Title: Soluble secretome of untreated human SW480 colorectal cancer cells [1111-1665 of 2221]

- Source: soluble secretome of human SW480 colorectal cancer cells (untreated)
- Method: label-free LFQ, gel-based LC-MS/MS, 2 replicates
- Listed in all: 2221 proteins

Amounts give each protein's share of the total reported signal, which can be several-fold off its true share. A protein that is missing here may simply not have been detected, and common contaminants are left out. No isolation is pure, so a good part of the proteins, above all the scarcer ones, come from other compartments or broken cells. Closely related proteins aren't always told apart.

MTDH: 57 ppm; METRNL: 57 ppm; PPP1R7: 57 ppm; RALA: 57 ppm; CBFB: 57 ppm; PITPNA: 57 ppm; NECTIN2: 57 ppm; SEMA4D: 57 ppm; NME2P1: 57 ppm, found in 1 of 2; SRRT: 57 ppm; RPS4X: 57 ppm, found in 1 of 2; WDR5: 56 ppm; AIP: 56 ppm; FAHD1: 56 ppm; DKC1: 56 ppm; TCEA1: 56 ppm; CPSF6: 55 ppm; RPL26: 55 ppm; TOP1/TOP1MT: 55 ppm; PAK2: 55 ppm; GBA1: 55 ppm; SLC7A5: 55 ppm; C1QBP: 55 ppm.
EIF3J: 55 ppm; DIS3: 55 ppm; NAA25: 55 ppm; PRKAR2A/PRKAR2B: 55 ppm; SDK1: 55 ppm; PFDN1: 54 ppm; GSTK1: 54 ppm; PRMT5: 54 ppm; OXR1: 54 ppm; NAPA: 54 ppm; SEC24C: 53 ppm; DNAJC9: 53 ppm; SLC16A1: 53 ppm; SEC23B: 53 ppm; KIF23: 53 ppm; TFG: 53 ppm; CIAPIN1: 53 ppm; MAP1LC3B/MAP1LC3B2/MAP1LC3A: 53 ppm; SNRPF: 53 ppm; DEK: 53 ppm; CKAP5: 52 ppm; FABP3: 52 ppm; STK24: 52 ppm.
EMG1: 52 ppm; SPINT2: 52 ppm; MANBA: 52 ppm; CDH3: 52 ppm; PPP2R2A/PPP2R2C/PPP2R2B: 52 ppm; SMS: 52 ppm; SCP2: 52 ppm; GNAI2/GNAT1/GNAT2/…: 52 ppm; LSM6: 52 ppm; EWSR1: 51 ppm; CCAR2: 51 ppm; PSMG3: 51 ppm; AP2M1: 51 ppm; FBXO2: 51 ppm; COPE: 51 ppm; EML2: 51 ppm; LMAN1: 51 ppm; HNRNPH3: 51 ppm; RRM1: 50 ppm; RAB2A: 50 ppm; CSNK2A1/CSNK2A3: 50 ppm; TRAPPC3: 50 ppm; COPS3: 50 ppm.
FURIN: 50 ppm; DCUN1D1: 50 ppm; RPL9: 49 ppm; SERPINB9: 49 ppm; SEMA7A: 49 ppm; AASDHPPT: 49 ppm; RAB14: 49 ppm; RRP9: 48 ppm; SUMO1: 48 ppm; IFITM1/IFITM2/IFITM3: 48 ppm; VAPB: 48 ppm; UBR4: 48 ppm; CYFIP1: 48 ppm; GMFB: 48 ppm; ICAM1: 48 ppm; POLR2G: 47 ppm; PSMB9: 47 ppm; TPD52L2: 47 ppm; GNPTG: 47 ppm; RBX1: 47 ppm; GMPR2: 47 ppm; PSMD8: 47 ppm; GTF2I/GTF2IRD2/GTF2IRD2B: 47 ppm.
GPS1: 47 ppm; ACYP1: 47 ppm; DYNLRB1/DYNLRB2: 47 ppm; SNX3: 46 ppm; SAFB2: 46 ppm; SMC4: 46 ppm; RPL21: 46 ppm; RPL29: 46 ppm; BAG2: 46 ppm; DNAJB1: 46 ppm; NDRG3: 46 ppm; WNT6: 46 ppm; AK3: 46 ppm; USHBP1: 45 ppm, found in 1 of 2; EEF1E1: 45 ppm; ATXN10: 45 ppm; PREP: 45 ppm; ENOPH1: 45 ppm; CNN2: 45 ppm; DTD1: 45 ppm; BCAM: 45 ppm; PLA2G15: 45 ppm; EGFR: 45 ppm.
KPNA3: 45 ppm; NOMO1: 45 ppm; RBM12: 45 ppm; TPD52: 45 ppm; SERPINI1: 44 ppm; CTPS1: 44 ppm; TIAL1: 44 ppm; COPS5: 44 ppm; ARMC10: 44 ppm; RAB8A: 44 ppm; GCLC: 44 ppm; SGTA: 44 ppm; DBN1: 44 ppm; NPM3: 44 ppm; RPS23: 44 ppm, found in 1 of 2; CCDC25: 44 ppm; LRRC47: 44 ppm; ADISSP: 44 ppm; DDX23: 43 ppm; BCCIP: 43 ppm; UGGT1: 43 ppm; PGP: 43 ppm; SFRP5: 43 ppm.
MRPL12: 43 ppm; RPL35A: 43 ppm; SH3KBP1: 43 ppm; MYO18A: 43 ppm; TMOD3/TMOD1: 43 ppm; UBA3: 43 ppm; PTPRZ1: 42 ppm; LGALS8: 42 ppm; ECPAS: 42 ppm; EPHB6: 42 ppm; NIF3L1: 42 ppm; FKBP2: 42 ppm; TRAP1: 42 ppm; SMU1: 42 ppm; ASL: 42 ppm; XPOT: 42 ppm; MELTF: 42 ppm; MFGE8: 42 ppm; RPL18: 41 ppm, found in 1 of 2; HNRNPUL2: 41 ppm; PLAT: 41 ppm; EIF4E/EIF4E1B: 41 ppm; PPIL3: 41 ppm.
TNFRSF12A: 41 ppm; EIF1: 41 ppm; BZW1: 41 ppm; DDAH2: 41 ppm; ADPRS: 41 ppm; RRAS: 41 ppm; HMGCS1: 41 ppm; SHPK: 41 ppm; PLRG1: 41 ppm; NEDD8: 41 ppm; PCNP: 40 ppm; PDLIM7: 40 ppm; NUDT1: 40 ppm; ARF4: 40 ppm, found in 1 of 2; PPID: 40 ppm; ATP6V1E1/ATP6V1E2: 40 ppm; DRG1: 40 ppm; ECH1: 40 ppm; EHD4: 40 ppm; CD151: 40 ppm; PTPN11: 40 ppm; ACP7: 40 ppm; PGM3: 40 ppm.
EHD1: 40 ppm; CHLSN: 39 ppm; CPNE1: 39 ppm; ARRDC1: 39 ppm; RPL10/RPL10L: 39 ppm; SEMA6B: 39 ppm; NUCKS1: 39 ppm, found in 1 of 2; CSDE1: 39 ppm; TXNDC12: 39 ppm; AIMP2: 39 ppm; STAMBP: 39 ppm; DDX39A: 39 ppm; TSG101: 39 ppm; BAX: 39 ppm; LSM4: 39 ppm; LAMP1: 38 ppm, found in 1 of 2; ADA: 38 ppm; APIP: 38 ppm; CDK1: 38 ppm, found in 1 of 2; RPL35: 38 ppm, found in 1 of 2; CARM1: 38 ppm; ARHGAP1: 38 ppm; PURB/PURG: 38 ppm.
GNAS: 38 ppm; LRRN4: 37 ppm; ICAM5: 37 ppm; ADAM9: 37 ppm; RPS6: 37 ppm, found in 1 of 2; DNAJA2: 37 ppm; DCTN1: 37 ppm; PHF5A: 37 ppm; IQGAP2: 37 ppm; DDX3X/DDX3Y/DDX4: 37 ppm; LTBP2: 37 ppm; HEBP2: 37 ppm; CANX/CLGN: 37 ppm; MSH2: 37 ppm; PTRHD1: 37 ppm; THUMPD1: 36 ppm; NPEPL1: 36 ppm; ADI1: 36 ppm; NUDCD1: 36 ppm; COPS8: 36 ppm; CUL3: 36 ppm; DSG2: 36 ppm; HNRNPM: 36 ppm.
LCP1: 36 ppm; GSTT1: 36 ppm; PURA: 36 ppm; AIF1L: 35 ppm; CHD4: 35 ppm; TJP2: 35 ppm; NT5DC1: 35 ppm; NSUN2: 35 ppm; CD46: 35 ppm; PSMG2: 35 ppm; NAGK: 35 ppm; LRRFIP1: 35 ppm; RAB21: 35 ppm; CLTB: 35 ppm; BCAT2: 35 ppm; BMP7: 35 ppm; TRIM25: 35 ppm; AP1B1: 35 ppm; HDDC3: 35 ppm; IGF2: 34 ppm, found in 1 of 2; DBNL: 34 ppm; PPP3CA: 34 ppm; LSM3: 34 ppm.
S100A16: 34 ppm; PPME1: 34 ppm; LUC7L3: 34 ppm; MEMO1: 34 ppm; HSPBP1: 34 ppm; RRAS2: 33 ppm; DLG1: 33 ppm; CASP3: 33 ppm; B3GAT3/B3GAT2: 33 ppm; EXOSC7: 33 ppm; PPP1R2B/PPP1R2: 33 ppm; TRMT6: 33 ppm; MICA: 33 ppm, found in 1 of 2; TREML2: 33 ppm; RANBP2/RGPD5/RGPD8/…: 33 ppm; POLE3: 33 ppm; COLGALT1: 33 ppm; HAGH: 33 ppm; IFI30: 33 ppm; SEMA4C: 33 ppm; DDX21/DDX50: 33 ppm; ICAM2: 33 ppm; JPT1: 33 ppm.
ISYNA1: 33 ppm; COPZ1: 33 ppm; PCDH1: 33 ppm; CBX1: 33 ppm; S100A13: 33 ppm; SNX9: 33 ppm; CLN5: 33 ppm; B4GALT5/B4GALT6: 33 ppm; APOBEC3C: 32 ppm; NOLC1: 32 ppm; WDR82: 32 ppm; SPR: 32 ppm; CBX5: 32 ppm; ATF6B: 32 ppm; TOLLIP: 32 ppm; NR2C2AP: 32 ppm; ZNF207: 32 ppm; ZPR1: 32 ppm; CIRBP: 32 ppm; RAD50: 32 ppm; GRWD1: 32 ppm; UBE2S: 32 ppm; ACACA: 32 ppm.
SAFB: 32 ppm; AP1M1: 32 ppm; RPA2: 31 ppm, found in 1 of 2; LIPA: 31 ppm; UNC45A: 31 ppm; HCFC1/HCFC2: 31 ppm; IPO9: 31 ppm; PTP4A2: 31 ppm; TMPO: 31 ppm; CTBP1: 31 ppm; ARG2: 31 ppm; CKMT1A: 31 ppm; SEZ6L2: 31 ppm; DNAJC7: 31 ppm; EPHB4/EPHA8: 31 ppm; ALDH16A1: 30 ppm; DIABLO: 30 ppm; PDLIM4: 30 ppm; ARRB1: 30 ppm; ARMT1: 30 ppm; UCHL5: 30 ppm; UBL4A: 30 ppm; G3BP2: 30 ppm.
RPL7A: 30 ppm; STAG2: 30 ppm; GMDS: 30 ppm; XYLT2: 29 ppm; FKBP5: 29 ppm; TP53I3: 29 ppm; ACVR1B/ACVR1C: 29 ppm; CPVL: 29 ppm; SUMF2: 29 ppm; EXOSC5: 29 ppm; AAMP: 29 ppm; SLC16A3: 29 ppm; RIDA: 29 ppm; RALY: 29 ppm; ACOT1/ACOT2: 29 ppm; UXS1: 28 ppm; MAPK14: 28 ppm; DYNC1I2: 28 ppm; CD14: 28 ppm; RPS24: 28 ppm, found in 1 of 2; POFUT1: 28 ppm; SMARCC2: 28 ppm; UBLCP1: 28 ppm.
NOP2: 28 ppm; PCSK1N/CD93: 28 ppm; OSTF1: 28 ppm; ERAP1: 28 ppm; PFKM: 28 ppm; CSRP2: 27 ppm; CDK17: 27 ppm, found in 1 of 2; AP2S1: 27 ppm; TRA2B: 27 ppm; AP1G1: 27 ppm; SCRN2: 27 ppm; DNM1L: 27 ppm; ACAA2: 27 ppm; PRPF4: 27 ppm; PADI1: 27 ppm; FSTL4: 27 ppm; OAT: 27 ppm; TAF15: 27 ppm; GALNS: 27 ppm; SRSF9: 27 ppm; ACO2: 27 ppm; RPL24: 27 ppm; QNG1: 27 ppm, found in 1 of 2.
SRSF10/SRSF12: 26 ppm; AGA: 26 ppm; MAP1B: 26 ppm; PPCS: 26 ppm; U2AF1/U2AF1L4: 26 ppm; RNASEH2C: 26 ppm; RPE: 26 ppm; NAE1: 26 ppm; LIMA1: 26 ppm; SF1: 26 ppm; UBE2Z: 26 ppm; PRKACA/PRKACB: 26 ppm, found in 1 of 2; P3H1: 26 ppm; TBCB: 26 ppm; SMARCA5: 26 ppm; SNX5: 26 ppm; CELSR2: 26 ppm; CAT: 26 ppm; HSPA4L: 26 ppm; RHOG: 26 ppm; FXR1: 26 ppm; WNT5A: 26 ppm; RAB1A: 26 ppm.
EPS8L2: 26 ppm; NHP2: 26 ppm; ACAT1: 25 ppm; PICALM/SNAP91: 25 ppm; LRBA: 25 ppm; SDHA: 25 ppm; CSNK2B: 25 ppm; DDB2: 25 ppm; FAHD2A/FAHD2B: 25 ppm; ARPC5L: 25 ppm; ADK: 25 ppm; HRAS: 25 ppm; AHCYL1: 25 ppm, found in 1 of 2; PIN1/PIN1P1: 25 ppm, found in 1 of 2; PSMG4: 25 ppm; CLDN3/CLDN9/CLDN6: 25 ppm; F11R: 25 ppm; ARL3: 25 ppm; CLDN4: 24 ppm, found in 1 of 2; PBDC1: 24 ppm; HK2: 24 ppm; NAGA: 24 ppm; TUBA4A: 24 ppm, found in 1 of 2.
TNFRSF1A: 24 ppm; PCYT1A/PCYT1B: 24 ppm; ABHD11: 24 ppm; SEC22B: 24 ppm; SWAP70: 24 ppm; ATF6: 23 ppm; EIF2B1: 23 ppm, found in 1 of 2; NUDT15: 23 ppm; TUBB2A: 23 ppm; AP2A2: 23 ppm; FHL2: 23 ppm; HINT2: 23 ppm; STX7: 23 ppm; EPHB2: 23 ppm; NOTCH2/NOTCH2NLA: 23 ppm; CD276: 23 ppm; RANBP3: 23 ppm; C1RL: 23 ppm; SUPT5H: 23 ppm; TMEM132A: 23 ppm; STX4: 23 ppm; OPA1: 22 ppm; PCYT2: 22 ppm.
CAST: 22 ppm; YTHDF2: 22 ppm; PAPSS1: 22 ppm; PSMG1: 22 ppm; DFFA: 22 ppm; FLII: 22 ppm; UFD1: 22 ppm; GTF2F2: 21 ppm, found in 1 of 2; VPS25: 21 ppm; PPFIBP1: 21 ppm; NCAPD2/FKBP4: 21 ppm; RPL14: 21 ppm, found in 1 of 2; CPSF1: 21 ppm; PLCB3: 21 ppm, found in 1 of 2; SUPT6H: 21 ppm; FGF3: 21 ppm; MICB: 21 ppm; XPNPEP1: 21 ppm; MKI67: 21 ppm; CREG1: 21 ppm; RBM25: 21 ppm; NIP7: 21 ppm; VSNL1: 21 ppm, found in 1 of 2.
FBL: 21 ppm, found in 1 of 2; PDZD11: 21 ppm; SUPT4H1: 21 ppm; MAN1B1: 21 ppm; PARVA: 21 ppm; MRC2: 21 ppm; CRTAP: 21 ppm; HIBADH: 21 ppm; NPLOC4: 21 ppm; RPA3: 21 ppm, found in 1 of 2; PKP3: 21 ppm; ACYP2: 21 ppm; RALB: 20 ppm; ARIH2: 20 ppm; NUDT14: 20 ppm; HSD17B4: 20 ppm; TATDN1: 20 ppm; ACBD3: 20 ppm; NUDT19: 20 ppm; TRIM2/TRIM3: 20 ppm; CLIP1: 20 ppm; EXOSC1: 20 ppm; EXT2: 20 ppm.
B4GALT1: 20 ppm, found in 1 of 2; MAN2B1: 20 ppm; NCR3LG1: 20 ppm; INTS13: 20 ppm; UBFD1: 20 ppm; NT5C2: 20 ppm; CCDC3: 19 ppm; KYAT3: 19 ppm; IL6ST: 19 ppm; TIMM13: 19 ppm; PPA2: 19 ppm; HIBCH: 19 ppm, found in 1 of 2; DNAAF10: 19 ppm; LTBP1: 19 ppm; SEMA4B: 19 ppm; HDLBP: 19 ppm; FNTA: 19 ppm; RPL18A: 19 ppm, found in 1 of 2; NAA20: 19 ppm, found in 1 of 2; GINS4: 19 ppm; DPP9: 19 ppm; GCLM: 19 ppm, found in 1 of 2; ANKFY1: 19 ppm.
EXOSC9: 19 ppm; RPL32: 19 ppm, found in 1 of 2; SAMHD1: 19 ppm; SPAG9/MAPK8IP3: 19 ppm; PRSS56: 19 ppm; PPP4R3A: 19 ppm; CDC73: 19 ppm; PDIA5: 19 ppm; SRP68: 19 ppm; IFT25: 19 ppm; GNAI3: 18 ppm; LSM12: 18 ppm; RAB35/RAB30/RAB37: 18 ppm, found in 1 of 2; LACTB2: 18 ppm, found in 1 of 2; OVCA2: 18 ppm; UTP25: 18 ppm; VAMP7: 18 ppm, found in 1 of 2; ELAC2: 18 ppm; RBBP9: 18 ppm, found in 1 of 2; SPTBN2: 18 ppm; ZYX: 18 ppm; CYB5R2: 18 ppm; B3GNT3: 18 ppm.
TXNDC9: 18 ppm; SHH: 18 ppm; BAMBI: 18 ppm; NCKAP1/NCKAP1L: 18 ppm; GALE: 18 ppm, found in 1 of 2; POLR2B: 18 ppm; ECI1: 18 ppm, found in 1 of 2; USP10: 18 ppm; MYH10: 17 ppm; SART3: 17 ppm; TLE3: 17 ppm; H2BC19P/H2BC20P: 17 ppm, found in 1 of 2; NAA10/NAA11: 17 ppm, found in 1 of 2; EXOSC8: 17 ppm; TOMM34: 17 ppm; WDR77: 17 ppm, found in 1 of 2; UBQLN1: 17 ppm; PFDN4: 17 ppm; MTA2: 17 ppm; NT5C: 17 ppm; NXN: 17 ppm, found in 1 of 2; STXBP2: 17 ppm, found in 1 of 2; HTATIP2: 17 ppm, found in 1 of 2.
MGAT2: 17 ppm; EIF2B3: 17 ppm; CDV3: 17 ppm.